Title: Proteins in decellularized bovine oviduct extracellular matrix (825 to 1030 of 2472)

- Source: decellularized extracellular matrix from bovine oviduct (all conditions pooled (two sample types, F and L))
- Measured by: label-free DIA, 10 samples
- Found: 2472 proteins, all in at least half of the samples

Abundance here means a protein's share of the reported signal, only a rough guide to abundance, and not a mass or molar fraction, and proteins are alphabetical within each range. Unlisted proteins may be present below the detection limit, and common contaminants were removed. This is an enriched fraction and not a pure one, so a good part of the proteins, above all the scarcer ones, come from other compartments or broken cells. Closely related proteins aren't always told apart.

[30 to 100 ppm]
Gene	Protein	Known location
A0A3Q1MHP4	Uncharacterized protein	
A0A6B9SE37	Ig lamda chain variable region	
AARSD1	Alanyl-tRNA editing protein Aarsd1	cytoplasm
ACADM	Medium-chain specific acyl-CoA dehydrogenase, mitochondrial	mitochondrion
ACADS	Short-chain specific acyl-CoA dehydrogenase, mitochondrial	mitochondrion
ACAT2	Acetyl-CoA acetyltransferase 2	
ADAMTSL5	ADAMTS like 5	
AHCYL1	Adenosylhomocysteinase	
AK3	GTP:AMP phosphotransferase AK3, mitochondrial	mitochondrion
ALDH1A1	Aldehyde dehydrogenase 1A1	cytoplasm and cytosol
ALDH5A1	Succinate-semialdehyde dehydrogenase	
ALPL	Alkaline phosphatase, tissue-nonspecific isozyme	cell membrane and extracellular vesicle membrane
ANGPTL2	Angiopoietin like 2	
ANP32A	Acidic leucine-rich nuclear phosphoprotein 32 family member A	nucleus and cytoplasm
ANXA3	Annexin A3	
APEH	Acylamino-acid-releasing enzyme	cytoplasm
APEX1	DNA repair nuclease/redox regulator APEX1	nucleus and nucleolus
ATP2A2	Calcium-transporting ATPase	
ATP6V0D1	V-type proton ATPase subunit d 1	membrane and lysosome
BACC1	BPTF-associated chromatin complex component 1	nucleus
BCAM	Basal cell adhesion molecule	cell membrane
BDH2	Dehydrogenase/reductase SDR family member 6	cytoplasm
BoLA	MHC class I antigen	
BTF3L4	Transcription factor BTF3 homolog 4	
C4A	Complement component 4A	
C6	Complement component C6	secreted and target cell membrane
C7	Complement component C7	secreted and target cell membrane
CACNA2D1	Calcium voltage-gated channel auxiliary subunit alpha2delta 1	
CALU	Calumenin	endoplasmic reticulum and Golgi
CCT4	T-complex protein 1 subunit delta	cytoplasm and melanosome
CCT6A	T-complex protein 1 subunit zeta	cytoplasm
CCT7	T-complex protein 1 subunit eta	cytoplasm
CDC42	Cell division control protein 42 homolog	cell membrane and midbody
CENPV	CENP-V/GFA domain-containing protein	
CFDP2	Craniofacial development protein 2	cytoplasm and nucleus
CFI	Complement factor I	
CHP1	Calcineurin B homologous protein 1	nucleus and cytoplasm
CIMIP2B	Ciliary microtubule inner protein 2B	cytoplasm and cytoskeleton
CLTA	Clathrin light chain A	cytoplasmic vesicle membrane and membrane
COL6A6	Collagen type VI alpha 6 chain	
COPA	Coatomer subunit alpha	cytoplasm and Golgi
COX6B1	Cytochrome c oxidase subunit 6B1	mitochondrion
CPNE1	Copine-1	nucleus and cytoplasm
CPOX	Coproporphyrinogen oxidase	
CPSF6	Cleavage and polyadenylation specificity factor subunit 6	nucleus and nucleoplasm
CS	Citrate synthase, mitochondrial	mitochondrion
CTBP1	C-terminal binding protein 1	
CTNNB1	Catenin beta-1	cytoplasm and nucleus
CTNND1	Catenin delta 1	
CTSD	Cathepsin D	lysosome and melanosome
CTSF	Cathepsin F	
DBT	Lipoamide acyltransferase component of branched-chain alpha-keto acid dehydrogenase complex, mitochondrial	mitochondrion
DCI	3,2-trans-enoyl-CoA isomerase, mitochondrial	
DCLK1	DCLK1 protein	
DDB1	DNA damage-binding protein 1	cytoplasm and nucleus
DHX9	ATP-dependent RNA helicase A	nucleus and nucleoplasm
DLAT	Dihydrolipoyllysine-residue acetyltransferase component of pyruvate dehydrogenase complex	mitochondrion
DNAJA1	DnaJ homolog subfamily A member 1	membrane and cytoplasm
DNAJB1	DnaJ homolog subfamily B member 1	cytoplasm and nucleus
DNPEP	Aspartyl aminopeptidase	cytoplasm
DYNC1H1	Dynein cytoplasmic 1 heavy chain 1	
ECH1	Enoyl-CoA hydratase 1	
EEF1G	Elongation factor 1-gamma	
EFTUD2	116 kDa U5 small nuclear ribonucleoprotein component	nucleus
EIF4A3	Eukaryotic initiation factor 4A-III	nucleus and cytoplasm
EIF4B	Eukaryotic translation initiation factor 4B	
EIF6	eIF6 protein	
FARSA	Phenylalanine--tRNA ligase alpha subunit	
FARSB	Phenylalanyl-tRNA synthetase beta subunit	
FH	Fumarate hydratase, mitochondrial	
FSCN1	Fascin	
FXR1	RNA-binding protein FXR1	cytoplasm and cytoplasmic ribonucleoprotein granule
GALT	UDP-glucose--hexose-1-phosphate uridylyltransferase	
GET3	ATPase GET3	cytoplasm and endoplasmic reticulum
GRWD1	Glutamate-rich WD repeat-containing protein 1	nucleus and nucleolus
GTF2I	General transcription factor II-I	cytoplasm and nucleus
GYG1	Glycogenin 1	
H1-10	H1.10 linker histone	
H2BE1	Histone H2B	
H2BU1	Histone H2B	
HADHB	Trifunctional enzyme subunit beta, mitochondrial	mitochondrion and endoplasmic reticulum
HDLBP	High density lipoprotein binding protein	
HK1	Hexokinase	
HNRNPDL	HNRPDL protein	
HNRNPUL1	Heteroous nuclear ribonucleoprotein U like 1	
HP	Haptoglobin	secreted and extracellular space
IDH3G	Isocitrate dehydrogenase [NAD] subunit gamma, mitochondrial	mitochondrion
IGFBP7	IGFBP7 protein	
ILF2	Interleukin enhancer binding factor 2	
IMPA1	Inositol monophosphatase 1	cytoplasm
ITCH	E3 ubiquitin-protein ligase	
ITGA3	Integrin alpha-3	cell membrane and cell projection
JUP	Junction plakoglobin	cell junction and adherens junction
KIF13B	Kinesin family member 13B	
LANCL1	Glutathione S-transferase LANCL1	cytoplasm and cell membrane
LSM4	U6 snRNA-associated Sm-like protein LSm4	nucleus
LSM6	LSM6 homolog, U6 small nuclear RNA and mRNA degradation associated	
LTBP1	Latent transforming growth factor beta binding protein 1	
MACROH2A2	Core histone macro-H2A	
MAOA	Amine oxidase [flavin-containing] A	mitochondrion
MAT2A	S-adenosylmethionine synthase	
MFGE8	Lactadherin	membrane and secreted
MKRN2	Probable E3 ubiquitin-protein ligase makorin-2	
MLEC	MLEC protein	
MNS1	Meiosis-specific nuclear structural protein 1	nucleus and cytoplasm
MYO6	Unconventional myosin-VI	Golgi and nucleus
NANS	N-acetylneuraminate synthase	
NAPA	Alpha-soluble NSF attachment protein	cell membrane
NARS	Asparagine--tRNA ligase, cytoplasmic	cytoplasm
NDUFA10	NADH dehydrogenase [ubiquinone] 1 alpha subcomplex subunit 10, mitochondrial	mitochondrion
NDUFA4	Cytochrome c oxidase subunit NDUFA4	mitochondrion
NDUFV3	Complex I-9kD	
NIPSNAP1	Nipsnap homolog 1	
NIPSNAP2	Glioblastoma amplified sequence	
NUP54	Nucleoporin 54	
ORM1	Alpha-1-acid glycoprotein	secreted
OSGEP	tRNA N6-adenosine threonylcarbamoyltransferase	cytoplasm and nucleus
P82943	Regakine-1	secreted
PARK7	Parkinson disease protein 7 homolog	cell membrane and cytoplasm
PBXIP1	Pre-B-cell leukemia transcription factor-interacting protein 1	cytoplasm and cytoskeleton
PCNA	Proliferating cell nuclear antigen	nucleus
PDHA1	Pyruvate dehydrogenase E1 component subunit alpha, somatic form, mitochondrial	mitochondrion
PDZD11	PDZ domain-containing protein 11	cytoplasm and cell junction
PFDN5	Prefoldin subunit 5	nucleus
PHGDH	D-3-phosphoglycerate dehydrogenase	
PKP2	Plakophilin 2	
PLS3	Plastin-3	cytoplasm
POLR2H	DNA-directed RNA polymerases I, II, and III subunit RPABC3	nucleus and nucleolus
PPP1CA	Serine/threonine-protein phosphatase PP1-alpha catalytic subunit	cytoplasm and nucleus
PPP1R12C	Protein phosphatase 1 regulatory subunit 12C	
PRDX3	Thioredoxin-dependent peroxide reductase, mitochondrial	mitochondrion and cytoplasm
PRDX5	Peroxiredoxin-5, mitochondrial	mitochondrion and cytoplasm
PRKAR2B	cAMP-dependent protein kinase type II-beta regulatory subunit	cytoplasm and cell membrane
PRPH	Peripherin	cytoplasm and cytoskeleton
PSMB3	Proteasome subunit beta type-3	cytoplasm and nucleus
PSMC1	Proteasome (Prosome, macropain) 26S subunit, ATPase, 1	
PSMD5	26S proteasome non-ATPase regulatory subunit 5	
PTBP1	Polypyrimidine tract-binding protein 1	nucleus
PTGFRN	Prostaglandin F2 receptor inhibitor	
PTGR3	Prostaglandin reductase-3	peroxisome
Q2KIU3	Protein HP-25 homolog 2	secreted
RAB23	RAB23, member RAS onco family	
RAB33B	RAB33B protein	
RAB35	RAB35 protein	
RABEP2	Rab GTPase-binding effector protein 2	cytoplasm and early endosome
RBM25	RNA binding motif protein 25	
RBM3	RNA binding motif protein 3	
RBM39	RNA binding motif protein 39	
RCC2	RCC2 protein	
RELA	NF-kappaB transcription factor p65 subunit	
RING1	E3 ubiquitin-protein ligase RING1	
RPL22	Ribosomal protein L22	
RPL23A	Large ribosomal subunit protein uL23	cytoplasm and nucleus
RPL9	Large ribosomal subunit protein uL6	cytoplasm
RPN2	Dolichyl-diphosphooligosaccharide--protein glycosyltransferase subunit 2	endoplasmic reticulum
RPS14	Ribosomal protein S14	
RPS3A	Small ribosomal subunit protein eS1	cytoplasm and nucleus
RPS7	Small ribosomal subunit protein eS7	cytoplasm and cytoskeleton
SAFB	SAFB protein	
SAMHD1	Deoxynucleoside triphosphate triphosphohydrolase SAMHD1	nucleus and chromosome
SAO	Amine oxidase	
SARS1	Serine--tRNA ligase, cytoplasmic	cytoplasm and nucleus
SEC23A	Protein transport protein Sec23A	cytoplasmic vesicle and copii-coated vesicle membrane
SEC23IP	SEC23 interacting protein	
SERPINF1	Pigment epithelium-derived factor	secreted and melanosome
SF1	Splicing factor 1	
SH3GLB1	Endophilin-B1	cytoplasm and Golgi
SH3GLB2	Endophilin-B2	cytoplasm
SLC25A24	Mitochondrial adenyl nucleotide antiporter SLC25A24	mitochondrion
SLC25A6	ADP/ATP translocase 3	mitochondrion and membrane
SMARCB1	SWI/SNF-related matrix-associated actin-dependent regulator of chromatin subfamily B member 1	nucleus
SNRPA	U1 small nuclear ribonucleoprotein A	nucleus
SNRPE	Small nuclear ribonucleoprotein E	cytoplasm and cytosol
SNX3	Sorting nexin-3	early endosome and cytoplasmic vesicle
SNX5	Sorting nexin-5	endosome and early endosome
SOD2	Superoxide dismutase [Mn], mitochondrial	mitochondrion
SORBS2	Uncharacterized protein	
SPON1	Spondin-1	secreted and extracellular space
SRI	Sorcin	
SRPK2	SRSF protein kinase 2	
SSBP1	Single-stranded DNA-binding protein, mitochondrial	mitochondrion
STRN3	Striatin-3	cytoplasm and membrane
SUCLG2	Succinate--CoA ligase [GDP-forming] subunit beta, mitochondrial	mitochondrion
SUGT1	Protein SGT1 homolog	cytoplasm and nucleus
SULT1A1	Sulfotransferase 1A1	cytoplasm
SUN2	Sad1 and UNC84 domain containing 2	
SURF4	Surfeit locus protein 4	endoplasmic reticulum and Golgi
TBL1XR1	TBL1X receptor 1	
TCAF2	TRPM8 channel-associated factor 2	cell membrane
TEKT1	Tektin-1	cytoplasm and cytoskeleton
TIMM8A	Mitochondrial import inner membrane translocase subunit Tim8 A	mitochondrion
TJP1	Tight junction protein 1	
TMOD1	Tropomodulin-1	cytoplasm and cytoskeleton
TOMM22	Mitochondrial import receptor subunit TOM22 homolog	mitochondrion
TPP1	Tripeptidyl-peptidase 1	lysosome and melanosome
TRIP10	Thyroid hormone receptor interactor 10	
TST	Thiosulfate sulfurtransferase	mitochondrion
TUBG1/TUBG2	Tubulin gamma-1 chain	cytoplasm and cytoskeleton
UBE2M	NEDD8-conjugating enzyme Ubc12	
UBQLN1	Ubiquilin 1	
UPF1	UPF1 RNA helicase and ATPase	
VPS26A	Vacuolar protein sorting-associated protein 26A	cytoplasm and endosome membrane
VPS4B	Vacuolar protein sorting-associated protein 4B	late endosome membrane
WARS1	Tryptophan--tRNA ligase, cytoplasmic	cytoplasm
WDR5	WD repeat-containing protein 5	nucleus
YAP1	Yes1 associated transcriptional regulator	